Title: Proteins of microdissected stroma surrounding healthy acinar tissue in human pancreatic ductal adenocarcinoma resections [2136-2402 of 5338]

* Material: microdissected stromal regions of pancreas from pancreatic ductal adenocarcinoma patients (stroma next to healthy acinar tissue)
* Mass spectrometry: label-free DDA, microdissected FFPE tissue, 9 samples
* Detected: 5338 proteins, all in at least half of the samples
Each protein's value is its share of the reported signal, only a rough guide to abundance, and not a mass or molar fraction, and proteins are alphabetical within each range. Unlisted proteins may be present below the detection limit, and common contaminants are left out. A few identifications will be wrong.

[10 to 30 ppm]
* ABCF3 ATP-binding cassette sub-family F member 3 [Q9NUQ8]
* ABHD12 Lysophosphatidylserine lipase ABHD12 [Q8N2K0]
* ACAD9 Complex I assembly factor ACAD9, mitochondrial [Q9H845]
* ACSF3 Malonate--CoA ligase ACSF3, mitochondrial [Q4G176]
* ACSL3 Fatty acid CoA ligase Acsl3 [O95573]
* ADH7 All-trans-retinol dehydrogenase [NAD(+)] ADH7 [P40394]
* AIDA Axin interactor, dorsalization-associated protein [Q96BJ3]
* AIP AH receptor-interacting protein [O00170]
* ALDH1A3 Retinaldehyde dehydrogenase 3 [P47895]
* ALDH3A2 Aldehyde dehydrogenase family 3 member A2 [P51648]
* ALG13 UDP-N-acetylglucosamine transferase subunit ALG13 [Q9NP73]
* ALG2 Alpha-1,3/1,6-mannosyltransferase ALG2 [Q9H553]
* ALG5 Dolichyl-phosphate beta-glucosyltransferase [Q9Y673]
* ANP32E Acidic leucine-rich nuclear phosphoprotein 32 family member E [Q9BTT0]
* AP1M1 AP-1 complex subunit mu-1 [Q9BXS5]
* APOM Apolipoprotein M [O95445]
* APPL2 DCC-interacting protein 13-beta [Q8NEU8]
* ARAF Serine/threonine-protein kinase A-Raf [P10398]
* ARF5 ADP-ribosylation factor 5 [P84085]
* ARFGAP3 ADP-ribosylation factor GTPase-activating protein 3 [Q9NP61]
* ARHGAP18 Rho GTPase-activating protein 18 [Q8N392]
* ARHGEF5 Rho guanine nucleotide exchange factor 5 [Q12774]
* ATP5F1EP2 ATP synthase subunit epsilon-like protein, mitochondrial [Q5VTU8]
* ATP6V0A1 V-type proton ATPase 116 kDa subunit a 1 [Q93050]
* ATP6V0D1 V-type proton ATPase subunit d 1 [P61421]
* ATXN2L Ataxin-2-like protein [Q8WWM7]
* BAG3 BAG family molecular chaperone regulator 3 [O95817]
* BST1 ADP-ribosyl cyclase/cyclic ADP-ribose hydrolase 2 [Q10588]
* BZW2 eIF5-mimic protein 1 [Q9Y6E2]
* CAPRIN1 Caprin-1 [Q14444]
* CCDC124 Coiled-coil domain-containing protein 124 [Q96CT7]
* CCDC69 Coiled-coil domain-containing protein 69 [A6NI79]
* CD248 Endosialin [Q9HCU0]
* CD47 Leukocyte surface antigen CD47 [Q08722]
* CDH11 Cadherin-11 [P55287]
* CDK11A Cyclin-dependent kinase 11A [Q9UQ88]
* CEACAM5 Cell adhesion molecule CEACAM5 [P06731]
* CEP290 Centrosomal protein of 290 kDa [O15078]
* CISD2 CDGSH iron-sulfur domain-containing protein 2 [Q8N5K1]
* CLIP2 CAP-Gly domain-containing linker protein 2 [Q9UDT6]
* COG4 Conserved oligomeric Golgi complex subunit 4 [Q9H9E3]
* COG7 Conserved oligomeric Golgi complex subunit 7 [P83436]
* COL16A1 Collagen alpha-1(XVI) chain [Q07092]
* COPS5 COP9 signalosome complex subunit 5 [Q92905]
* COPS6 COP9 signalosome complex subunit 6 [Q7L5N1]
* CPSF6 Cleavage and polyadenylation specificity factor subunit 6 [Q16630]
* CRACR2A EF-hand calcium-binding domain-containing protein 4B [Q9BSW2]
* CROCC Rootletin [Q5TZA2]
* CRTAP Cartilage-associated protein [O75718]
* CSNK2B Casein kinase II subunit beta [P67870]
* CSRP2 Cysteine and glycine-rich protein 2 [Q16527]
* CUL2 Cullin-2 [Q13617]
* CUX1 Protein CASP [Q13948]
* CYP1B1 Cytochrome P450 1B1 [Q16678]
* DARS2 Aspartate--tRNA ligase, mitochondrial [Q6PI48]
* DCTN3 Dynactin subunit 3 [O75935]
* DCUN1D1 DCN1-like protein 1 [Q96GG9]
* DDRGK1 DDRGK domain-containing protein 1 [Q96HY6]
* DENR Density-regulated protein [O43583]
* DERA Deoxyribose-phosphate aldolase [Q9Y315]
* DGKA Diacylglycerol kinase alpha [P23743]
* DHRS1 Dehydrogenase/reductase SDR family member 1 [Q96LJ7]
* DIP2B Disco-interacting protein 2 homolog B [Q9P265]
* DIS3 Exosome complex exonuclease RRP44 [Q9Y2L1]
* DIS3L2 DIS3-like exonuclease 2 [Q8IYB7]
* DMD Dystrophin [P11532]
* DNAJC10 DnaJ homolog subfamily C member 10 [Q8IXB1]
* DNAJC11 DnaJ homolog subfamily C member 11 [Q9NVH1]
* DNAJC9 DnaJ homolog subfamily C member 9 [Q8WXX5]
* DOCK2 Dedicator of cytokinesis protein 2 [Q92608]
* DPP9 Dipeptidyl peptidase 9 [Q86TI2]
* DPYD Dihydropyrimidine dehydrogenase [NADP(+)] [Q12882]
* DYNC1LI1 Cytoplasmic dynein 1 light intermediate chain 1 [Q9Y6G9]
* ECPAS Proteasome adapter and scaffold protein ECM29 [Q5VYK3]
* EDC4 Enhancer of mRNA-decapping protein 4 [Q6P2E9]
* EEF1E1 Eukaryotic translation elongation factor 1 epsilon-1 [O43324]
* EHD3 EH domain-containing protein 3 [Q9NZN3]
* EIF4E Eukaryotic translation initiation factor 4E [P06730]
* ELANE Neutrophil elastase [P08246]
* EPS8L1 Epidermal growth factor receptor kinase substrate 8-like protein 1 [Q8TE68]
* ERO1B ERO1-like protein beta [Q86YB8]
* EXOC2 Exocyst complex component 2 [Q96KP1]
* FAF1 FAS-associated factor 1 [Q9UNN5]
* FKBP2 Peptidyl-prolyl cis-trans isomerase FKBP2 [P26885]
* FN3KRP Ketosamine-3-kinase [Q9HA64]
* FOXK1 Forkhead box protein K1 [P85037]
* FUCA1 Tissue alpha-L-fucosidase [P04066]
* GAK Cyclin-G-associated kinase [O14976]
* GBF1 Golgi-specific brefeldin A-resistance guanine nucleotide exchange factor 1 [Q92538]
* GCG Pro-glucagon [P01275]
* GGA2 ADP-ribosylation factor-binding protein GGA2 [Q9UJY4]
* GHITM Growth hormone-inducible transmembrane protein [Q9H3K2]
* GIPC2 PDZ domain-containing protein GIPC2 [Q8TF65]
* GLRX Glutaredoxin-1 [P35754]
* GM2A Ganglioside GM2 activator [P17900]
* GNB4 Guanine nucleotide-binding protein subunit beta-4 [Q9HAV0]
* GNMT Glycine N-methyltransferase [Q14749]
* GPX4 Phospholipid hydroperoxide glutathione peroxidase GPX4 [P36969]
* GPX8 Probable glutathione peroxidase 8 [Q8TED1]
* HID1 Protein HID1 [Q8IV36]
* HK3 Hexokinase-3 [P52790]
* HLA-DPA1 HLA class II histocompatibility antigen, DP alpha 1 chain [P20036]
* HM13 Signal peptide peptidase [Q8TCT9]
* HMOX2 Heme oxygenase 2 [P30519]
* HPCAL1 Hippocalcin-like protein 1 [P37235]
* HYI Putative hydroxypyruvate isomerase [Q5T013]
* ICAM1 Intercellular adhesion molecule 1 [P05362]
* IDH3G Isocitrate dehydrogenase [NAD] subunit gamma, mitochondrial [P51553]
* IGHV1-2 Immunoglobulin heavy variable 1-2 [P23083]
* IGHV3-7 Immunoglobulin heavy variable 3-7 [P01780]
* IGLV1-51 Immunoglobulin lambda variable 1-51 [P01701]
* IGLV3-25 Immunoglobulin lambda variable 3-25 [P01717]
* IL4I1 L-amino-acid oxidase [Q96RQ9]
* IMPA2 Inositol monophosphatase 2 [O14732]
* ISLR Immunoglobulin superfamily containing leucine-rich repeat protein [O14498]
* ISYNA1 Inositol-3-phosphate synthase 1 [Q9NPH2]
* KDM2A Lysine-specific demethylase 2A [Q9Y2K7]
* KIAA2013 Uncharacterized protein KIAA2013 [Q8IYS2]
* KIF26B Kinesin-like protein KIF26B [Q2KJY2]
* KYAT3 Kynurenine--oxoglutarate transaminase 3 [Q6YP21]
* LAMA3 Laminin subunit alpha-3 [Q16787]
* LAMC2 Laminin subunit gamma-2 [Q13753]
* LBP Lipopolysaccharide-binding protein [P18428]
* LGALS7 Galectin-7 [P47929]
* LPCAT2 Lysophosphatidylcholine acyltransferase 2 [Q7L5N7]
* M6PR Cation-dependent mannose-6-phosphate receptor [P20645]
* MAGED2 Melanoma-associated antigen D2 [Q9UNF1]
* MAP2K2 Dual specificity mitogen-activated protein kinase kinase 2 [P36507]
* METAP2 Methionine aminopeptidase 2 [P50579]
* MINK1 Misshapen-like kinase 1 [Q8N4C8]
* MISP Mitotic interactor and substrate of PLK1 [Q8IVT2]
* MMP2 72 kDa type IV collagenase [P08253]
* MRPL15 Large ribosomal subunit protein uL15m [Q9P015]
* MRPL43 Large ribosomal subunit protein mL43 [Q8N983]
* MTARC2 Mitochondrial amidoxime reducing component 2 [Q969Z3]
* MTCH1 Mitochondrial carrier homolog 1 [Q9NZJ7]
* MTPN Myotrophin [P58546]
* MUC2 Mucin-2 [Q02817]
* MYO1F Unconventional myosin-If [O00160]
* NCBP1 Nuclear cap-binding protein subunit 1 [Q09161]
* NDUFA10 NADH dehydrogenase [ubiquinone] 1 alpha subcomplex subunit 10, mitochondrial [O95299]
* NDUFA5 NADH dehydrogenase [ubiquinone] 1 alpha subcomplex subunit 5 [Q16718]
* NDUFA6 NADH dehydrogenase [ubiquinone] 1 alpha subcomplex subunit 6 [P56556]
* NDUFC2 NADH dehydrogenase [ubiquinone] 1 subunit C2 [O95298]
* NIPSNAP1 Protein NipSnap homolog 1 [Q9BPW8]
* NIPSNAP3A Protein NipSnap homolog 3A [Q9UFN0]
* NPEPL1 Probable aminopeptidase NPEPL1 [Q8NDH3]
* NTN3 Netrin-3 [O00634]
* NUDCD1 NudC domain-containing protein 1 [Q96RS6]
* NUDT16 U8 snoRNA-decapping enzyme [Q96DE0]
* NXN Nucleoredoxin [Q6DKJ4]
* OSTF1 Osteoclast-stimulating factor 1 [Q92882]
* OXA1L Mitochondrial inner membrane protein OXA1L [Q15070]
* OXCT1 Succinyl-CoA:3-ketoacid coenzyme A transferase 1, mitochondrial [P55809]
* P4HA2 Prolyl 4-hydroxylase subunit alpha-2 [O15460]
* PAFAH1B3 Platelet-activating factor acetylhydrolase IB subunit alpha1 [Q15102]
* PALM Paralemmin-1 [O75781]
* PALM2AKAP2 PALM2-AKAP2 fusion protein [Q9Y2D5]
* PAPSS1 Bifunctional 3'-phosphoadenosine 5'-phosphosulfate synthase 1 [O43252]
* PARP9 Protein mono-ADP-ribosyltransferase PARP9 [Q8IXQ6]
* PAXX Protein PAXX [Q9BUH6]
* PC Pyruvate carboxylase, mitochondrial [P11498]
* PCYT1A Choline-phosphate cytidylyltransferase A [P49585]
* PCYT2 Ethanolamine-phosphate cytidylyltransferase [Q99447]
* PDS5B Sister chromatid cohesion protein PDS5 homolog B [Q9NTI5]
* PECAM1 Platelet endothelial cell adhesion molecule [P16284]
* PELP1 Proline-, glutamic acid- and leucine-rich protein 1 [Q8IZL8]
* PFAS Phosphoribosylformylglycinamidine synthase [O15067]
* PFKFB2 6-phosphofructo-2-kinase/fructose-2,6-bisphosphatase 2 [O60825]
* PFN2 Profilin-2 [P35080]
* PGRMC1 Membrane-associated progesterone receptor component 1 [O00264]
* PHPT1 14 kDa phosphohistidine phosphatase [Q9NRX4]
* PI4KA Phosphatidylinositol 4-kinase alpha [P42356]
* PLBD1 Phospholipase B-like 1 [Q6P4A8]
* PLTP Phospholipid transfer protein [P55058]
* PLVAP Plasmalemma vesicle-associated protein [Q9BX97]
* PMVK Phosphomevalonate kinase [Q15126]
* PNLIPRP1 Inactive pancreatic lipase-related protein 1 [P54315]
* POGLUT3 Protein O-glucosyltransferase 3 [Q7Z4H8]
* PPM1A Protein phosphatase 1A [P35813]
* PPP1CA Serine/threonine-protein phosphatase PP1-alpha catalytic subunit [P62136]
* PPP5C Serine/threonine-protein phosphatase 5 [P53041]
* PRG2 Bone marrow proteoglycan [P13727]
* PRKAG1 5'-AMP-activated protein kinase subunit gamma-1 [P54619]
* PRKCA Protein kinase C alpha type [P17252]
* PRTN3 Myeloblastin [P24158]
* PSMB10 Proteasome subunit beta type-10 [P40306]
* PSMD14 26S proteasome non-ATPase regulatory subunit 14 [O00487]
* PSMF1 Proteasome inhibitor PI31 subunit [Q92530]
* PTER N-acetyltaurine hydrolase [Q96BW5]
* PTK2 Focal adhesion kinase 1 [Q05397]
* PTPN1 Tyrosine-protein phosphatase non-receptor type 1 [P18031]
* PTX3 Pentraxin-related protein PTX3 [P26022]
* RAB23 Ras-related protein Rab-23 [Q9ULC3]
* RAB35 Ras-related protein Rab-35 [Q15286]
* RABGGTA Geranylgeranyl transferase type-2 subunit alpha [Q92696]
* RAD23A UV excision repair protein RAD23 homolog A [P54725]
* RALGAPA2 Ral GTPase-activating protein subunit alpha-2 [Q2PPJ7]
* RANGAP1 Ran GTPase-activating protein 1 [P46060]
* RBCK1 RanBP-type and C3HC4-type zinc finger-containing protein 1 [Q9BYM8]
* RBM10 RNA-binding protein 10 [P98175]
* RBM4B RNA-binding protein 4B [Q9BQ04]
* RBM8A RNA-binding protein 8A [Q9Y5S9]
* RDH13 Retinol dehydrogenase 13 [Q8NBN7]
* RFC4 Replication factor C subunit 4 [P35249]
* RHPN2 Rhophilin-2 [Q8IUC4]
* RMDN2 Regulator of microtubule dynamics protein 2 [Q96LZ7]
* RNASE1 Ribonuclease pancreatic [P07998]
* RNASE2 Non-secretory ribonuclease [P10153]
* RNASET2 Ribonuclease T2 [O00584]
* RP2 Protein XRP2 [O75695]
* RPL7L1 Ribosomal protein uL30-like [Q6DKI1]
* S100A14 Protein S100-A14 [Q9HCY8]
* S100A16 Protein S100-A16 [Q96FQ6]
* SCGN Secretagogin [O76038]
* SCYL1 N-terminal kinase-like protein [Q96KG9]
* SEC11C Signal peptidase complex catalytic subunit SEC11C [Q9BY50]
* SERPINB8 Serpin B8 [P50452]
* SFRP4 Secreted frizzled-related protein 4 [Q6FHJ7]
* SH3D19 SH3 domain-containing protein 19 [Q5HYK7]
* SH3GL1 Endophilin-A2 [Q99961]
* SH3PXD2B SH3 and PX domain-containing protein 2B [A1X283]
* SHMT1 Serine hydroxymethyltransferase, cytosolic [P34896]
* SIGMAR1 Sigma non-opioid intracellular receptor 1 [Q99720]
* SKP1 S-phase kinase-associated protein 1 [P63208]
* SLC30A7 Zinc transporter 7 [Q8NEW0]
* SLC44A2 Choline transporter-like protein 2 [Q8IWA5]
* SNU13 NHP2-like protein 1 [P55769]
* SRP9 Signal recognition particle 9 kDa protein [P49458]
* SRPX Sushi repeat-containing protein SRPX [P78539]
* SRRT Serrate RNA effector molecule homolog [Q9BXP5]
* SRSF9 Serine/arginine-rich splicing factor 9 [Q13242]
* STIM1 Stromal interaction molecule 1 [Q13586]
* STK26 Serine/threonine-protein kinase 26 [Q9P289]
* STX12 Syntaxin-12 [Q86Y82]
* SYK Tyrosine-protein kinase SYK [P43405]
* TACSTD2 Tumor-associated calcium signal transducer 2 [P09758]
* TAOK3 Serine/threonine-protein kinase TAO3 [Q9H2K8]
* TAP1 Antigen peptide transporter 1 [Q03518]
* TAP2 Antigen peptide transporter 2 [Q03519]
* TBXAS1 Thromboxane-A synthase [P24557]
* TM9SF3 Transmembrane 9 superfamily member 3 [Q9HD45]
* TMEM214 Transmembrane protein 214 [Q6NUQ4]
* TMF1 TATA element modulatory factor [P82094]
* TNFAIP2 Tumor necrosis factor alpha-induced protein 2 [Q03169]
* TNPO3 Transportin-3 [Q9Y5L0]
* TNS3 Tensin-3 [Q68CZ2]
* TOMM40 Mitochondrial import receptor subunit TOM40 homolog [O96008]
* TPMT Thiopurine S-methyltransferase [P51580]
* TRAPPC3 Trafficking protein particle complex subunit 3 [O43617]
* TRIM29 Tripartite motif-containing protein 29 [Q14134]
* TRIP6 Thyroid receptor-interacting protein 6 [Q15654]
* TSNAX Translin-associated protein X [Q99598]
* TSPO Translocator protein [P30536]
* UAP1 UDP-N-acetylhexosamine pyrophosphorylase [Q16222]
* UBE3C Ubiquitin-protein ligase E3C [Q15386]
* UBL4A Ubiquitin-like protein 4A [P11441]
* UBXN1 UBX domain-containing protein 1 [Q04323]
* UNC45A Protein unc-45 homolog A [Q9H3U1]
* USP10 Ubiquitin carboxyl-terminal hydrolase 10 [Q14694]
* USP24 Ubiquitin carboxyl-terminal hydrolase 24 [Q9UPU5]
* VPS36 Vacuolar protein-sorting-associated protein 36 [Q86VN1]
* VPS45 Vacuolar protein sorting-associated protein 45 [Q9NRW7]
* VWA1 von Willebrand factor A domain-containing protein 1 [Q6PCB0]
* WASL Actin nucleation-promoting factor WASL [O00401]
* WFS1 Wolframin [O76024]
* ZG16B Pancreatic adenocarcinoma up-regulated factor [Q96DA0]